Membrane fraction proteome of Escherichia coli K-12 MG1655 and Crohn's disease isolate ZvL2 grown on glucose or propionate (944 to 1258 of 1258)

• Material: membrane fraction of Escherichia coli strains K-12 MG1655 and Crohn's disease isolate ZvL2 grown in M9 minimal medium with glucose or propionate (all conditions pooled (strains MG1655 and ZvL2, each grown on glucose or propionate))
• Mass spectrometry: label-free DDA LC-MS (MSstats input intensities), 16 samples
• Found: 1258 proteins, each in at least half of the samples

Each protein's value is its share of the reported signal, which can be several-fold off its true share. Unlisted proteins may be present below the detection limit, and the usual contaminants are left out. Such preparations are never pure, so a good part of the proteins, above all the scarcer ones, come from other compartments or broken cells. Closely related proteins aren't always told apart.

• ynjA: 21 ppm
• yjdC: 21 ppm
• yjgM: 21 ppm
• ybaB: 21 ppm, annotated in: cytoplasm and nucleoid
• rmuC: 21 ppm
• speA: 21 ppm, annotated in: periplasm
• kefG: 21 ppm, annotated in: cell inner membrane
• ybeZ: 21 ppm, annotated in: cytoplasm
• ygiC: 21 ppm
• maeA: 21 ppm
• pxpA: 21 ppm
• rlmJ: 21 ppm
• kefB: 21 ppm, annotated in: cell inner membrane
• yggN: 20 ppm
• thrP: 20 ppm, annotated in: cell inner membrane
• betT: 20 ppm, annotated in: cell inner membrane
• ygfZ: 20 ppm, annotated in: cytoplasm
• yobH: 20 ppm
• gpmB: 20 ppm
• aroL: 20 ppm, annotated in: cytoplasm
• ydiK: 20 ppm, annotated in: cell inner membrane
• pepN: 20 ppm, annotated in: cell inner membrane
• rsmH: 20 ppm, annotated in: cytoplasm
• phoR: 20 ppm, annotated in: cell inner membrane
• dapD: 20 ppm, annotated in: cytoplasm
• infB: 20 ppm, annotated in: cytoplasm
• cdh: 20 ppm, annotated in: cell inner membrane
• fabY: 20 ppm
• gltS: 20 ppm, annotated in: cell inner membrane
• tyrR: 19 ppm, annotated in: cytoplasm
• uvrB: 19 ppm, annotated in: cytoplasm
• ileS: 19 ppm, annotated in: cytoplasm
• lpxB: 19 ppm
• araH: 19 ppm, annotated in: cell inner membrane
• kbl: 19 ppm
• yheO: 18 ppm
• hflX: 18 ppm, annotated in: cytoplasm
• yejF: 18 ppm
• brnQ: 18 ppm, annotated in: cell inner membrane
• mdlA: 18 ppm, annotated in: cell inner membrane
• znuC: 18 ppm, annotated in: cell inner membrane
• zitB: 18 ppm, annotated in: cell inner membrane
• sapA: 18 ppm, annotated in: periplasm
• pstA: 18 ppm, annotated in: cell inner membrane
• tpiA: 18 ppm, annotated in: cytoplasm
• murC: 18 ppm, annotated in: cytoplasm
• yqhA: 18 ppm, annotated in: cell membrane
• mdlB: 18 ppm, annotated in: cell inner membrane
• plsC: 18 ppm, annotated in: cell inner membrane
• ytjB: 18 ppm, annotated in: cell inner membrane
• frmA: 18 ppm, annotated in: cytoplasm
• yafJ: 18 ppm
• tag: 18 ppm
• gmhA: 18 ppm, annotated in: cytoplasm
• yegP: 18 ppm
• lpxT: 18 ppm, annotated in: cell inner membrane
• hisJ: 17 ppm, annotated in: periplasm
• exuT: 17 ppm, annotated in: cell inner membrane
• pncB: 17 ppm
• surA: 17 ppm, annotated in: periplasm
• rpoS: 17 ppm, annotated in: cytoplasm
• nagD: 17 ppm
• ogt: 17 ppm, annotated in: cytoplasm
• ybjS: 17 ppm
• udp: 17 ppm, annotated in: cytoplasm
• fdoG: 17 ppm, annotated in: periplasm
• yjbB: 17 ppm, annotated in: cell inner membrane
• rsmB: 17 ppm, annotated in: cytoplasm
• araC: 17 ppm, annotated in: cytoplasm
• nadE: 17 ppm
• ybdK: 17 ppm
• lexA: 17 ppm
• aroC: 17 ppm
• ybjD: 17 ppm
• yhbS: 17 ppm
• argC: 17 ppm, annotated in: cytoplasm
• ugpE: 16 ppm, annotated in: cell inner membrane
• ycaR: 16 ppm
• ygiF: 16 ppm
• hchA: 16 ppm, annotated in: cytoplasm
• gltP: 16 ppm, annotated in: cell inner membrane
• purT: 16 ppm
• gntR: 16 ppm
• qseC: 16 ppm, annotated in: cell inner membrane
• ilvN: 16 ppm
• rluC: 16 ppm
• tsaC: 16 ppm, annotated in: cytoplasm
• yicN: 16 ppm
• serC: 16 ppm, annotated in: cytoplasm
• cusR: 16 ppm, annotated in: cytoplasm
• polA: 15 ppm
• gcvA: 15 ppm, annotated in: cytoplasm
• ribE: 15 ppm
• pnuC: 15 ppm, annotated in: cell inner membrane
• araG: 15 ppm, annotated in: cell inner membrane
• murQ: 15 ppm
• ftsI: 15 ppm, annotated in: cell inner membrane
• zupT: 15 ppm, annotated in: cell inner membrane
• pheT: 15 ppm, annotated in: cytoplasm
• ptsH: 15 ppm, annotated in: cytoplasm
• rsmA: 15 ppm, annotated in: cytoplasm
• ycbX: 15 ppm
• rapZ: 15 ppm
• emtA: 15 ppm, annotated in: cell outer membrane
• pfkA: 15 ppm, annotated in: cytoplasm
• glnG: 15 ppm, annotated in: cytoplasm
• rpiA: 15 ppm
• yigB: 15 ppm
• mdtB: 15 ppm, annotated in: cell inner membrane
• dppA: 15 ppm, annotated in: periplasm
• ddlB: 15 ppm, annotated in: cytoplasm
• acuI: 14 ppm, annotated in: cytoplasm
• cusC: 14 ppm, annotated in: cell outer membrane
• katE: 14 ppm, annotated in: cytoplasm
• ispH: 14 ppm
• adk: 14 ppm, annotated in: cytoplasm
• mlrA: 14 ppm
• rsgA: 14 ppm, annotated in: cytoplasm
• ybcJ: 14 ppm
• ampG: 14 ppm, annotated in: cell inner membrane
• tpx: 14 ppm, annotated in: periplasm and cytoplasm
• ridA: 14 ppm, annotated in: cytoplasm
• hslO: 14 ppm, annotated in: cytoplasm
• hisF: 14 ppm, annotated in: cytoplasm
• leuB: 13 ppm, annotated in: cytoplasm
• ybgC: 13 ppm, annotated in: cell inner membrane
• btuD: 13 ppm, annotated in: cell inner membrane
• hrpA: 13 ppm
• yfiL: 13 ppm
• msrA: 13 ppm
• pheS: 13 ppm, annotated in: cytoplasm
• clpB: 13 ppm, annotated in: cytoplasm
• rlmF: 13 ppm, annotated in: cytoplasm
• trxA: 13 ppm
• ubiG: 13 ppm, annotated in: cytoplasm
• tatC: 13 ppm, annotated in: cell inner membrane
• fieF: 13 ppm, annotated in: cell inner membrane
• ydhS: 13 ppm
• ilvE: 13 ppm
• mrdB: 13 ppm, annotated in: cell inner membrane
• frr: 13 ppm, annotated in: cytoplasm
• astA: 13 ppm
• cpxR: 12 ppm, annotated in: cytoplasm
• leuC: 12 ppm
• yeiB: 12 ppm, annotated in: cell membrane
• yafS: 12 ppm
• yaeQ: 12 ppm
• sufS: 12 ppm, annotated in: cytoplasm
• thiM: 12 ppm
• nrdF: 12 ppm
• hdhA: 12 ppm
• lsrC: 12 ppm, annotated in: cell inner membrane
• narQ: 12 ppm, annotated in: cell inner membrane
• yraQ: 12 ppm, annotated in: cell membrane
• mfd: 12 ppm, annotated in: cytoplasm
• yghW: 12 ppm
• fetA: 12 ppm, annotated in: cell inner membrane
• bcsG: 12 ppm, annotated in: cell inner membrane
• gabD: 12 ppm
• psiF: 11 ppm
• waaO: 11 ppm
• gltB: 11 ppm
• rna: 11 ppm, annotated in: periplasm and cytoplasm
• zapA: 11 ppm, annotated in: cytoplasm
• ygeA: 11 ppm
• potC: 11 ppm, annotated in: cell inner membrane
• lpxA: 11 ppm, annotated in: cytoplasm
• bfr: 11 ppm
• glmS: 11 ppm, annotated in: cytoplasm
• zapE: 11 ppm, annotated in: cytoplasm
• cysH: 11 ppm, annotated in: cytoplasm
• yfeH: 11 ppm
• entH: 10 ppm, annotated in: cytoplasm
• rnpA: 10 ppm
• ybcH: 10 ppm
• kefF: 10 ppm, annotated in: cell inner membrane
• wecF: 10 ppm, annotated in: cell inner membrane
• rsd: 10 ppm, annotated in: cytoplasm
• ugpQ: 10 ppm, annotated in: cytoplasm
• yciF: 10 ppm
• pbpC: 10 ppm, annotated in: cell inner membrane
• mltA: 10 ppm, annotated in: cell outer membrane
• zapD: 10 ppm, annotated in: cytoplasm
• creC: 10 ppm, annotated in: cell inner membrane
• cusA: 10 ppm, annotated in: cell inner membrane
• evgA: 10 ppm, annotated in: cytoplasm
• hinT: 10 ppm
• fkpA: 9.9 ppm, annotated in: periplasm
• ackA: 9.9 ppm, annotated in: cytoplasm
• asd: 9.8 ppm
• ypdB: 9.7 ppm, annotated in: cytoplasm
• pgm: 9.7 ppm, annotated in: cytoplasm
• slt: 9.7 ppm, annotated in: periplasm
• glnS: 9.6 ppm, annotated in: cytoplasm
• ytfP: 9.6 ppm
• lplT: 9.5 ppm, annotated in: cell inner membrane
• cmk: 9.5 ppm, annotated in: cytoplasm
• rsuA: 9.5 ppm
• yjhU: 9.4 ppm
• waaJ: 9.3 ppm, annotated in: cell inner membrane
• ispA: 9.3 ppm, annotated in: cytoplasm
• cysD: 9.3 ppm
• rlmN: 9.2 ppm, annotated in: cytoplasm
• ybhS: 9.2 ppm, annotated in: cell inner membrane
• mtnN: 9.2 ppm
• dapE: 9.2 ppm
• dsbE: 9 ppm, annotated in: cell inner membrane
• fur: 9 ppm, annotated in: cytoplasm
• ravA: 8.9 ppm, annotated in: cytoplasm and cell inner membrane
• hexR: 8.9 ppm
• ycaC: 8.9 ppm
• glnH: 8.8 ppm, annotated in: periplasm
• artJ: 8.7 ppm, annotated in: periplasm
• rnb: 8.7 ppm, annotated in: cytoplasm
• rluD: 8.7 ppm, annotated in: cytoplasm
• dnaB: 8.5 ppm
• murP: 8.5 ppm, annotated in: cell inner membrane
• relE: 8.5 ppm
• dppB: 8.4 ppm, annotated in: cell inner membrane
• yidJ: 8.3 ppm
• fdoH: 8.3 ppm, annotated in: cell membrane
• apbE: 8.3 ppm, annotated in: cell inner membrane
• ybhN: 8.3 ppm, annotated in: cell inner membrane
• nudJ: 8.2 ppm
• alr: 8.2 ppm
• ilvB: 8.2 ppm
• yghU: 8.1 ppm
• yahO: 8.1 ppm, annotated in: periplasm
• asnA: 8.1 ppm, annotated in: cytoplasm
• lpxD: 8.1 ppm
• can: 8.1 ppm
• uhpA: 7.8 ppm, annotated in: cytoplasm
• uvrA: 7.6 ppm, annotated in: cytoplasm
• flk: 7.6 ppm, annotated in: cell inner membrane
• hybC: 7.6 ppm, annotated in: cell membrane
• ygiN: 7.5 ppm
• narY: 7.5 ppm, annotated in: cell membrane
• mdtC: 7.5 ppm, annotated in: cell inner membrane
• dksA: 7.5 ppm, annotated in: cytoplasm
• nanT: 7.5 ppm, annotated in: cell inner membrane
• yeiR: 7.5 ppm
• yceF: 7.4 ppm, annotated in: cytoplasm
• pdeI: 7.3 ppm, annotated in: cell membrane
• glpR: 7.1 ppm
• queC: 7.1 ppm
• viaA: 7 ppm, annotated in: cytoplasm and cell inner membrane
• aroK: 6.8 ppm, annotated in: cytoplasm
• grpE: 6.8 ppm, annotated in: cytoplasm
• fklB: 6.8 ppm, annotated in: cytoplasm and periplasm
• dadX: 6.7 ppm
• yfbU: 6.6 ppm
• uvrD: 6.5 ppm
• recD: 6.4 ppm
• parE: 6.4 ppm
• cfa: 6.4 ppm, annotated in: cytoplasm
• ydhF: 6.3 ppm
• fadA: 6.3 ppm, annotated in: cytoplasm
• malG: 6.3 ppm, annotated in: cell inner membrane
• msyB: 6.2 ppm
• potE: 6.2 ppm, annotated in: cell inner membrane
• yfbR: 6.2 ppm, annotated in: cytoplasm
• cytR: 6.2 ppm
• yaaA: 6 ppm, annotated in: cytoplasm
• hemC: 6 ppm
• yhgE: 5.9 ppm, annotated in: cell membrane
• argH: 5.8 ppm, annotated in: cytoplasm
• gutQ: 5.8 ppm
• ubiI: 5.7 ppm, annotated in: cytoplasm
• xylR: 5.4 ppm
• yhhW: 5.4 ppm
• narP: 5.3 ppm
• nagC: 5.3 ppm
• ampD: 5.3 ppm, annotated in: cytoplasm
• rep: 5.2 ppm
• elaA: 5.2 ppm
• ybbA: 5.1 ppm
• rimO: 5.1 ppm, annotated in: cytoplasm
• mutS: 5.1 ppm
• yqeF: 5 ppm, annotated in: cytoplasm
• ypeA: 4.9 ppm
• dcuS: 4.8 ppm, annotated in: cell inner membrane
• yheS: 4.7 ppm
• sgcQ: 4.7 ppm
• yjgR: 4.6 ppm
• queE: 4.6 ppm
• gsiB: 4.6 ppm, annotated in: periplasm
• metG: 4.6 ppm, annotated in: cytoplasm
• yciW: 4.6 ppm
• ypdA: 4.6 ppm, annotated in: cell inner membrane
• ydhJ: 4.5 ppm, annotated in: membrane
• yibL: 4.5 ppm, annotated in: cytoplasm
• hisS: 4.4 ppm, annotated in: cytoplasm
• oxyR: 4.3 ppm
• tktA: 4.2 ppm
• mtgA: 4.2 ppm, annotated in: cell inner membrane
• rlmD: 3.9 ppm
• cysS: 3.7 ppm, annotated in: cytoplasm
• ltaE: 3.7 ppm
• serS: 3.7 ppm, annotated in: cytoplasm
• ybiB: 3.6 ppm
• pdeN: 3.5 ppm, annotated in: cell inner membrane
• yadE: 3.5 ppm
• livK: 3.4 ppm, annotated in: periplasm
• iraP: 3.2 ppm, annotated in: cytoplasm
• treR: 3.1 ppm
• ydjY: 3 ppm
• ldcC: 2.8 ppm
• gpmI: 2.8 ppm
• lipB: 2.5 ppm, annotated in: cytoplasm
• astE: 2.3 ppm
• hslV: 2.3 ppm, annotated in: cytoplasm
• mepS: 2.2 ppm, annotated in: cell outer membrane
• mrcB: 1.9 ppm, annotated in: cell inner membrane
• pepD: 1.9 ppm
• panF: 1.5 ppm, annotated in: cell inner membrane